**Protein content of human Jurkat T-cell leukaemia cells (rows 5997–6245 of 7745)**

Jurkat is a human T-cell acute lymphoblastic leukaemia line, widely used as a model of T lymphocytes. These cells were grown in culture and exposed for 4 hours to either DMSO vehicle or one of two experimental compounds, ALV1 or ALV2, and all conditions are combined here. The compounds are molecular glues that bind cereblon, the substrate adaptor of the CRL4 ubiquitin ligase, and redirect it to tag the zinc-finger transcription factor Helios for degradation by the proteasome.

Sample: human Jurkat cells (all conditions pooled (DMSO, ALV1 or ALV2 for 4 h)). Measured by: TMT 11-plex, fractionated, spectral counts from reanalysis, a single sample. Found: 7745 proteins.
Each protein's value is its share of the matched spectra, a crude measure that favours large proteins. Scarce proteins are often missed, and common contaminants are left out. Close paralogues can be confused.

- HOMER3 – Homer protein homolog 3 [Q9NSC5]	30 ppm
- LRRC1 – Leucine-rich repeat-containing protein 1 [Q9BTT6]	30 ppm
- PFKFB4 – 6-phosphofructo-2-kinase/fructose-2,6-bisphosphatase 4 [Q16877]	30 ppm
- MRTFA – Myocardin-related transcription factor A [Q969V6]	30 ppm
- RUBCNL – Protein associated with UVRAG as autophagy enhancer [Q9H714]	30 ppm
- RUFY2 – RUN and FYVE domain-containing protein 2 [Q8WXA3]	30 ppm
- CCSER2 – Serine-rich coiled-coil domain-containing protein 2 [Q9H7U1]	30 ppm
- DIPK2A – Divergent protein kinase domain 2A [Q8NDZ4]	30 ppm
- LZTR1 – Leucine-zipper-like transcriptional regulator 1 [Q8N653]	30 ppm
- DNAJB4 – DnaJ homolog subfamily B member 4 [Q9UDY4]	30 ppm
- DDX25 – ATP-dependent RNA helicase DDX25 [Q9UHL0]	30 ppm
- CAPN15 – Calpain-15 [O75808]	30 ppm
- AP4M1 – AP-4 complex subunit mu-1 [O00189]	30 ppm
- PTPDC1 – Protein tyrosine phosphatase domain-containing protein 1 [A2A3K4]	30 ppm
- PEX5L – PEX5-related protein [Q8IYB4]	30 ppm
- BLTP1 – Bridge-like lipid transfer protein family member 1 [Q2LD37]	30 ppm
- DYNC2I1 – Cytoplasmic dynein 2 intermediate chain 1 [Q8WVS4]	30 ppm
- CORO2A – Coronin-2A [Q92828]	30 ppm
- RAB28 – Ras-related protein Rab-28 [P51157]	30 ppm
- UBE3B – Ubiquitin-protein ligase E3B [Q7Z3V4]	30 ppm
- MSANTD2 – Myb/SANT-like DNA-binding domain-containing protein 2 [Q6P1R3]	30 ppm
- ASTE1 – Single-strand DNA endonuclease ASTE1 [Q2TB18]	30 ppm
- AGAP3 – Arf-GAP with GTPase, ANK repeat and PH domain-containing protein 3 [Q96P47]	30 ppm
- CNTLN – Centlein [Q9NXG0]	30 ppm
- HDAC9 – Histone deacetylase 9 [Q9UKV0]	30 ppm
- TXLNB – Beta-taxilin [Q8N3L3]	30 ppm
- ACAP3 – Arf-GAP with coiled-coil, ANK repeat and PH domain-containing protein 3 [Q96P50]	30 ppm
- IFRD1 – Interferon-related developmental regulator 1 [O00458]	30 ppm
- PWWP2B – PWWP domain-containing protein 2B [Q6NUJ5]	30 ppm
- RPP38 – Ribonuclease P protein subunit p38 [P78345]	30 ppm
- CRACD – Capping protein-inhibiting regulator of actin dynamics [Q6ZU35]	30 ppm
- EVI5L – EVI5-like protein [Q96CN4]	30 ppm
- TAB2 – TGF-beta-activated kinase 1 and MAP3K7-binding protein 2 [Q9NYJ8]	30 ppm
- ROGDI – Protein rogdi homolog [Q9GZN7]	30 ppm
- BAIAP2 – BAR/IMD domain-containing adapter protein 2 [Q9UQB8]	30 ppm
- YY1AP1 – YY1-associated protein 1 [Q9H869]	30 ppm
- MAT1A – S-adenosylmethionine synthase isoform type-1 [Q00266]	30 ppm
- TCEA2 – Transcription elongation factor A protein 2 [Q15560]	30 ppm
- MEX3D – RNA-binding protein MEX3D [Q86XN8]	30 ppm
- BPGM – Bisphosphoglycerate mutase [P07738]	30 ppm
- CASK – Peripheral plasma membrane protein CASK [O14936]	30 ppm
- GPANK1 – G patch domain and ankyrin repeat-containing protein 1 [O95872]	30 ppm
- SECISBP2L – Selenocysteine insertion sequence-binding protein 2-like [Q93073]	30 ppm
- SPINT1 – Kunitz-type protease inhibitor 1 [O43278]	30 ppm
- SETD1B – Histone-lysine N-methyltransferase SETD1B [Q9UPS6]	30 ppm
- OSCP1 – Protein OSCP1 [Q8WVF1]	30 ppm
- TAB3 – TGF-beta-activated kinase 1 and MAP3K7-binding protein 3 [Q8N5C8]	30 ppm
- KBTBD2 – Kelch repeat and BTB domain-containing protein 2 [Q8IY47]	30 ppm
- TENT2 – Poly(A) RNA polymerase GLD2 [Q6PIY7]	30 ppm
- HS1BP3 – HCLS1-binding protein 3 [Q53T59]	30 ppm
- FSCN1 – Fascin [Q16658]	30 ppm
- CTBS – Di-N-acetylchitobiase [Q01459]	30 ppm
- CACNB3 – Voltage-dependent L-type calcium channel subunit beta-3 [P54284]	30 ppm
- ZMYM6 – Zinc finger MYM-type protein 6 [O95789]	30 ppm
- FBXL15 – F-box/LRR-repeat protein 15 [Q9H469]	30 ppm
- YES1 – Tyrosine-protein kinase Yes [P07947]	30 ppm
- PPP2R5C – Serine/threonine-protein phosphatase 2A 56 kDa regulatory subunit gamma isoform [Q13362]	30 ppm
- ZFYVE9 – Zinc finger FYVE domain-containing protein 9 [O95405]	30 ppm
- ASPH – Aspartyl/asparaginyl beta-hydroxylase [Q12797]	30 ppm
- SAV1 – Protein salvador homolog 1 [Q9H4B6]	30 ppm
- WARS2 – Tryptophan--tRNA ligase, mitochondrial [Q9UGM6]	30 ppm
- SNX11 – Sorting nexin-11 [Q9Y5W9]	30 ppm
- FERRY3 – Ferry endosomal RAB5 effector complex subunit 3 [Q9NQ89]	30 ppm
- ZFAND3 – AN1-type zinc finger protein 3 [Q9H8U3]	30 ppm
- ATG4A – Cysteine protease ATG4A [Q8WYN0]	30 ppm
- USP30 – Ubiquitin carboxyl-terminal hydrolase 30 [Q70CQ3]	30 ppm
- NHERF2 – Na(+)/H(+) exchange regulatory cofactor NHE-RF2 [Q15599]	30 ppm
- TRAF4 – TNF receptor-associated factor 4 [Q9BUZ4]	30 ppm
- MNX1 – Motor neuron and pancreas homeobox protein 1 [P50219]	27 ppm
- PTGR2 – Prostaglandin reductase 2 [Q8N8N7]	27 ppm
- MPND – MPN domain-containing protein [Q8N594]	27 ppm
- CCDC102A – Coiled-coil domain-containing protein 102A [Q96A19]	27 ppm
- RPS19BP1 – Active regulator of SIRT1 [Q86WX3]	27 ppm
- NR2C2AP – Nuclear receptor 2C2-associated protein [Q86WQ0]	27 ppm
- DGUOK – Deoxyguanosine kinase, mitochondrial [Q16854]	27 ppm
- ITGB3BP – Centromere protein R [Q13352]	27 ppm
- PKNOX1 – Homeobox protein PKNOX1 [P55347]	27 ppm
- CDKN2C – Cyclin-dependent kinase 4 inhibitor C [P42773]	27 ppm
- SLC19A1 – Reduced folate transporter [P41440]	27 ppm
- FDX1 – Adrenodoxin, mitochondrial [P10109]	27 ppm
- AMMECR1 – Nuclear protein AMMECR1 [Q9Y4X0]	27 ppm
- TSPAN14 – Tetraspanin-14 [Q8NG11]	27 ppm
- KLF16 – Krueppel-like factor 16 [Q9BXK1]	27 ppm
- STARD4 – StAR-related lipid transfer protein 4 [Q96DR4]	27 ppm
- NDUFA2 – NADH dehydrogenase [ubiquinone] 1 alpha subcomplex subunit 2 [O43678]	27 ppm
- GTF2A1 – Transcription initiation factor IIA subunit 1 [P52655]	27 ppm
- TMEM115 – Transmembrane protein 115 [Q12893]	27 ppm
- COA6 – Cytochrome c oxidase assembly factor 6 homolog [Q5JTJ3]	27 ppm
- CERS6 – Ceramide synthase 6 [Q6ZMG9]	27 ppm
- TAF1A – TATA box-binding protein-associated factor RNA polymerase I subunit A [Q15573]	27 ppm
- C5orf24 – UPF0461 protein C5orf24 [Q7Z6I8]	27 ppm
- MRPL10 – Large ribosomal subunit protein uL10m [Q7Z7H8]	27 ppm
- DTD1 – D-aminoacyl-tRNA deacylase 1 [Q8TEA8]	27 ppm
- TIMM17B – Mitochondrial import inner membrane translocase subunit Tim17-B [O60830]	27 ppm
- BCKDHB – 2-oxoisovalerate dehydrogenase subunit beta, mitochondrial [P21953]	27 ppm
- CRIP1 – Cysteine-rich protein 1 [P50238]	27 ppm
- STK25 – Serine/threonine-protein kinase 25 [O00506]	27 ppm
- PDRG1 – p53 and DNA damage-regulated protein 1 [Q9NUG6]	27 ppm
- STMN3 – Stathmin-3 [Q9NZ72]	27 ppm
- UQCC1 – Ubiquinol-cytochrome c reductase complex assembly factor 1 [Q9NVA1]	27 ppm
- ZNF696 – Zinc finger protein 696 [Q9H7X3]	27 ppm
- BRWD1 – Bromodomain and WD repeat-containing protein 1 [Q9NSI6]	27 ppm
- RETREG1 – Reticulophagy regulator 1 [Q9H6L5]	27 ppm
- MECR – Enoyl-[acyl-carrier-protein] reductase, mitochondrial [Q9BV79]	27 ppm
- DALRD3 – DALR anticodon-binding domain-containing protein 3 [Q5D0E6]	27 ppm
- COX6C – Cytochrome c oxidase subunit 6C [P09669]	27 ppm
- GPCPD1 – Glycerophosphocholine phosphodiesterase GPCPD1 [Q9NPB8]	27 ppm
- ZFPM1 – Zinc finger protein ZFPM1 [Q8IX07]	27 ppm
- KIAA1958 – Uncharacterized protein KIAA1958 [Q8N8K9]	27 ppm
- TNIP2 – TNFAIP3-interacting protein 2 [Q8NFZ5]	27 ppm
- C8orf76 – Uncharacterized protein C8orf76 [Q96K31]	27 ppm
- TRIM62 – E3 ubiquitin-protein ligase TRIM62 [Q9BVG3]	27 ppm
- METTL9 – Protein-L-histidine N-pros-methyltransferase [Q9H1A3]	27 ppm
- MTG2 – Mitochondrial ribosome-associated GTPase 2 [Q9H4K7]	27 ppm
- DDX28 – Probable ATP-dependent RNA helicase DDX28 [Q9NUL7]	27 ppm
- PHLPP2 – PH domain leucine-rich repeat-containing protein phosphatase 2 [Q6ZVD8]	27 ppm
- KLHL42 – Kelch-like protein 42 [Q9P2K6]	27 ppm
- MED25 – Mediator of RNA polymerase II transcription subunit 25 [Q71SY5]	27 ppm
- JRKL – Jerky protein homolog-like [Q9Y4A0]	27 ppm
- SNX10 – Sorting nexin-10 [Q9Y5X0]	27 ppm
- TMED3 – Transmembrane emp24 domain-containing protein 3 [Q9Y3Q3]	27 ppm
- MED31 – Mediator of RNA polymerase II transcription subunit 31 [Q9Y3C7]	27 ppm
- NKIRAS2 – NF-kappa-B inhibitor-interacting Ras-like protein 2 [Q9NYR9]	27 ppm
- APLF – Aprataxin and PNK-like factor [Q8IW19]	27 ppm
- MFSD6 – Major facilitator superfamily domain-containing protein 6 [Q6ZSS7]	27 ppm
- SLC38A1 – Sodium-coupled neutral amino acid symporter 1 [Q9H2H9]	27 ppm
- ATF6 – Cyclic AMP-dependent transcription factor ATF-6 alpha [P18850]	27 ppm
- DOC2A – Double C2-like domain-containing protein alpha [Q14183]	27 ppm
- APBA1 – Amyloid-beta A4 precursor protein-binding family A member 1 [Q02410]	27 ppm
- NAAA – N-acylethanolamine-hydrolyzing acid amidase [Q02083]	27 ppm
- AFF1 – AF4/FMR2 family member 1 [P51825]	27 ppm
- CRAT – Carnitine O-acetyltransferase [P43155]	27 ppm
- CAST – Calpastatin [P20810]	27 ppm
- POU3F2 – POU domain, class 3, transcription factor 2 [P20265]	27 ppm
- UBOX5 – RING finger protein 37 [O94941]	27 ppm
- CES3 – Carboxylesterase 3 [Q6UWW8]	27 ppm
- TYW5 – tRNA wybutosine-synthesizing protein 5 [A2RUC4]	27 ppm
- E2F8 – Transcription factor E2F8 [A0AVK6]	27 ppm
- SUCO – SUN domain-containing ossification factor [Q9UBS9]	27 ppm
- ZNF219 – Zinc finger protein 219 [Q9P2Y4]	27 ppm
- KLHL12 – Kelch-like protein 12 [Q53G59]	27 ppm
- ZNF264 – Zinc finger protein 264 [O43296]	27 ppm
- SRC – Proto-oncogene tyrosine-protein kinase Src [P12931]	27 ppm
- OSGEPL1 – tRNA N6-adenosine threonylcarbamoyltransferase, mitochondrial [Q9H4B0]	27 ppm
- LHPP – Phospholysine phosphohistidine inorganic pyrophosphate phosphatase [Q9H008]	27 ppm
- GOLT1B – Vesicle transport protein GOT1B [Q9Y3E0]	27 ppm
- ATP5F1D – ATP synthase F(1) complex subunit delta, mitochondrial [P30049]	27 ppm
- EFCAB7 – EF-hand calcium-binding domain-containing protein 7 [A8K855]	27 ppm
- TOM1L1 – TOM1-like protein 1 [O75674]	27 ppm
- DUS4L – tRNA-dihydrouridine(20a/20b) synthase [NAD(P)+]-like [O95620]	27 ppm
- NEDD9 – Enhancer of filamentation 1 [Q14511]	27 ppm
- OASL – 2'-5'-oligoadenylate synthase-like protein [Q15646]	27 ppm
- PLCH1 – 1-phosphatidylinositol 4,5-bisphosphate phosphodiesterase eta-1 [Q4KWH8]	27 ppm
- NBR1 – Next to BRCA1 gene 1 protein [Q14596]	27 ppm
- UBE2L6 – Ubiquitin/ISG15-conjugating enzyme E2 L6 [O14933]	27 ppm
- HELQ – Helicase POLQ-like [Q8TDG4]	27 ppm
- NDUFS6 – NADH dehydrogenase [ubiquinone] iron-sulfur protein 6, mitochondrial [O75380]	27 ppm
- GM2A – Ganglioside GM2 activator [P17900]	27 ppm
- COA5 – Cytochrome c oxidase assembly factor 5 [Q86WW8]	27 ppm
- SLC7A6OS – Probable RNA polymerase II nuclear localization protein SLC7A6OS [Q96CW6]	27 ppm
- MEAF6 – Chromatin modification-related protein MEAF6 [Q9HAF1]	27 ppm
- MRPS17 – Small ribosomal subunit protein uS17m [Q9Y2R5]	27 ppm
- IFT25 – Intraflagellar transport protein 25 homolog [Q9Y547]	27 ppm
- BICRA – BRD4-interacting chromatin-remodeling complex-associated protein [Q9NZM4]	27 ppm
- BORA – Protein aurora borealis [Q6PGQ7]	27 ppm
- PPP1R35 – Protein phosphatase 1 regulatory subunit 35 [Q8TAP8]	27 ppm
- TRBV12-3 – T cell receptor beta variable 12-3 [P01733]	27 ppm
- NECAP1 – Adaptin ear-binding coat-associated protein 1 [Q8NC96]	27 ppm
- FAM177A1 – Protein FAM177A1 [Q8N128]	27 ppm
- MAP2K5 – Dual specificity mitogen-activated protein kinase kinase 5 [Q13163]	27 ppm
- CXADR – Coxsackievirus and adenovirus receptor [P78310]	27 ppm
- POP4 – Ribonuclease P protein subunit p29 [O95707]	27 ppm
- NDUFS5 – NADH dehydrogenase [ubiquinone] iron-sulfur protein 5 [O43920]	27 ppm
- CMC2 – COX assembly mitochondrial protein 2 homolog [Q9NRP2]	27 ppm
- YIPF5 – Protein YIPF5 [Q969M3]	27 ppm
- SREBF2 – Sterol regulatory element-binding protein 2 [Q12772]	27 ppm
- CENPX – Centromere protein X [A8MT69]	27 ppm
- GIMAP6 – GTPase IMAP family member 6 [Q6P9H5]	27 ppm
- RAP2B – Ras-related protein Rap-2b [P61225]	27 ppm
- YBX2 – Y-box-binding protein 2 [Q9Y2T7]	27 ppm
- BLK – Tyrosine-protein kinase Blk [P51451]	27 ppm
- NOVA1 – RNA-binding protein Nova-1 [P51513]	27 ppm
- AFF2 – AF4/FMR2 family member 2 [P51816]	27 ppm
- AP5S1 – AP-5 complex subunit sigma-1 [Q9NUS5]	27 ppm
- EXTL3 – Exostosin-like 3 [O43909]	27 ppm
- ACTR3B – Actin-related protein 3B [Q9P1U1]	27 ppm
- SCAP – Sterol regulatory element-binding protein cleavage-activating protein [Q12770]	27 ppm
- RNF41 – E3 ubiquitin-protein ligase NRDP1 [Q9H4P4]	27 ppm
- STK17A – Serine/threonine-protein kinase 17A [Q9UEE5]	27 ppm
- MED11 – Mediator of RNA polymerase II transcription subunit 11 [Q9P086]	27 ppm
- PPT2 – Lysosomal thioesterase PPT2 [Q9UMR5]	27 ppm
- TAPBP – Tapasin [O15533]	27 ppm
- SEC61B – Protein transport protein Sec61 subunit beta [P60468]	27 ppm
- PPP3R1 – Calcineurin subunit B type 1 [P63098]	27 ppm
- SZRD1 – SUZ RNA-binding domain-containing [Q7Z422]	27 ppm
- ZNF446 – Zinc finger protein 446 [Q9NWS9]	27 ppm
- TMED9 – Transmembrane emp24 domain-containing protein 9 [Q9BVK6]	27 ppm
- USP12 – Ubiquitin carboxyl-terminal hydrolase 12 [O75317]	27 ppm
- USF1 – Upstream stimulatory factor 1 [P22415]	27 ppm
- ALKBH6 – Probable RNA/DNA demethylase ALKBH6 [Q3KRA9]	27 ppm
- MAF1 – Repressor of RNA polymerase III transcription MAF1 homolog [Q9H063]	27 ppm
- NDUFS4 – NADH dehydrogenase [ubiquinone] iron-sulfur protein 4, mitochondrial [O43181]	27 ppm
- TFPT – TCF3 fusion partner [P0C1Z6]	27 ppm
- DESI1 – Desumoylating isopeptidase 1 [Q6ICB0]	27 ppm
- MRPL14 – Large ribosomal subunit protein uL14m [Q6P1L8]	27 ppm
- RFT1 – Man(5)GlcNAc(2)-PP-dolichol translocation protein RFT1 [Q96AA3]	27 ppm
- THAP11 – THAP domain-containing protein 11 [Q96EK4]	27 ppm
- BLZF1 – Golgin-45 [Q9H2G9]	27 ppm
- ATG10 – Ubiquitin-like-conjugating enzyme ATG10 [Q9H0Y0]	27 ppm
- ENKD1 – Enkurin domain-containing protein 1 [Q9H0I2]	27 ppm
- HYCC1 – Hyccin [Q9BYI3]	27 ppm
- EOMES – Eomesodermin homolog [O95936]	27 ppm
- NUDT7 – Peroxisomal coenzyme A diphosphatase NUDT7 [P0C024]	27 ppm
- AMD1 – S-adenosylmethionine decarboxylase proenzyme [P17707]	27 ppm
- PEX3 – Peroxisomal biogenesis factor 3 [P56589]	27 ppm
- BLOC1S1 – Biogenesis of lysosome-related organelles complex 1 subunit 1 [P78537]	27 ppm
- ZNF267 – Zinc finger protein 267 [Q14586]	27 ppm
- ARL13B – ADP-ribosylation factor-like protein 13B [Q3SXY8]	27 ppm
- SNX30 – Sorting nexin-30 [Q5VWJ9]	27 ppm
- HMBOX1 – Homeobox-containing protein 1 [Q6NT76]	27 ppm
- ATG9A – Autophagy-related protein 9A [Q7Z3C6]	27 ppm
- UBE3D – E3 ubiquitin-protein ligase E3D [Q7Z6J8]	27 ppm
- CENATAC – Centrosomal AT-AC splicing factor [Q86UT8]	27 ppm
- HDDC3 – Guanosine-3',5'-bis(diphosphate) 3'-pyrophosphohydrolase MESH1 [Q8N4P3]	27 ppm
- MSANTD4 – Myb/SANT-like DNA-binding domain-containing protein 4 [Q8NCY6]	27 ppm
- S100PBP – S100P-binding protein [Q96BU1]	27 ppm
- TRMT2B – tRNA (uracil-5-)-methyltransferase homolog B [Q96GJ1]	27 ppm
- CCDC34 – Coiled-coil domain-containing protein 34 [Q96HJ3]	27 ppm
- SEPHS2 – Selenide, water dikinase 2 [Q99611]	27 ppm
- PTDSS2 – Phosphatidylserine synthase 2 [Q9BVG9]	27 ppm
- MRPL53 – Large ribosomal subunit protein mL53 [Q96EL3]	27 ppm
- LIN37 – Protein lin-37 homolog [Q96GY3]	27 ppm
- CDKN2AIPNL – CDKN2AIP N-terminal-like protein [Q96HQ2]	27 ppm
- NUBPL – Iron-sulfur cluster transfer protein NUBPL [Q8TB37]	27 ppm
- ZDHHC17 – Palmitoyltransferase ZDHHC17 [Q8IUH5]	27 ppm
- FAAP100 – Fanconi anemia core complex-associated protein 100 [Q0VG06]	27 ppm
- STX2 – Syntaxin-2 [P32856]	27 ppm
- E2F6 – Transcription factor E2F6 [O75461]	27 ppm
- CTSV – Cathepsin L2 [O60911]	27 ppm
- DMAC2 – Distal membrane-arm assembly complex protein 2 [Q9NW81]	27 ppm
- HMGCL – Hydroxymethylglutaryl-CoA lyase, mitochondrial [P35914]	27 ppm
- ALG9 – Alpha-1,2-mannosyltransferase ALG9 [Q9H6U8]	27 ppm
- CHKB – Choline/ethanolamine kinase [Q9Y259]	27 ppm
- RETN – Resistin [Q9HD89]	27 ppm
- PPP2R2D – Serine/threonine-protein phosphatase 2A 55 kDa regulatory subunit B delta isoform [Q66LE6]	27 ppm
- H2AC21 – Histone H2A type 2-B [Q8IUE6]	27 ppm
- NDUFB5 – NADH dehydrogenase [ubiquinone] 1 beta subcomplex subunit 5, mitochondrial [O43674]	27 ppm
- NDUFB3 – NADH dehydrogenase [ubiquinone] 1 beta subcomplex subunit 3 [O43676]	27 ppm
- EIF4E2 – Eukaryotic translation initiation factor 4E type 2 [O60573]	27 ppm